Title: LOC_Os03g53860, Glycosyl hydrolase family 3 N terminal domain containing protein, expressed in Oryza sativa

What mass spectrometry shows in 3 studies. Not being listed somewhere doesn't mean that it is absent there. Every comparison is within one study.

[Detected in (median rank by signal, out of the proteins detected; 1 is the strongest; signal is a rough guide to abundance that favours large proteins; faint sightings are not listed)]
  shoot [rank 160 of 4300 (1 study)]
  shoot (Oryza sativa with Rhizoctonia solani) [rank 160 of 4300 (1 study)]
  leaf (Oryza sativa with Magnaporthe oryzae) [rank 660 of 2300 (1 study)]
  anther [rank 840 of 2000 (1 study)]

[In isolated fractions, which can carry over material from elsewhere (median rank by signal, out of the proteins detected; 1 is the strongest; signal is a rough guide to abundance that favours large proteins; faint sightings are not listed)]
  shoot, extracellular vesicles (Oryza sativa with Rhizoctonia solani) [rank 510 of 3300 (1 study)]
  shoot, extracellular vesicles [rank 920 of 3900 (1 study)]